**Protein-L-isoaspartate O-methyltransferase (pcm) in Escherichia coli**

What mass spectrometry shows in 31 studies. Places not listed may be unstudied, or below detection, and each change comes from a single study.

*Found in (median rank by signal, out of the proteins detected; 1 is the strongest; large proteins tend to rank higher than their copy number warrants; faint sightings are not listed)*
• cultured cells (Escherichia coli with Escherichia virus T7): no. 1400 of 2700 (1 study)
• cultured cells (Escherichia coli with Escherichia phage hildybeyeler): no. 1300 of 2400 (1 study)
• cultured cells: no. 1300 of 2100 (27 studies, middle half 1000 to 1500)
• biofilm: no. 1500 of 2500 (1 study)

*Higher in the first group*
• nitroxoline-resistant mutant M10 vs wild type, in Escherichia coli ATCC 25922 grown to early stationary phase in Mueller-Hinton broth: 2× (n=4)

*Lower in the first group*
• periplasmic hGH production (Hbp signal peptide) vs empty vector, in Escherichia coli W3110 Δrha cells carrying a rhamnose-inducible expression vector, grown in LB: quantified only in empty vector (n=3)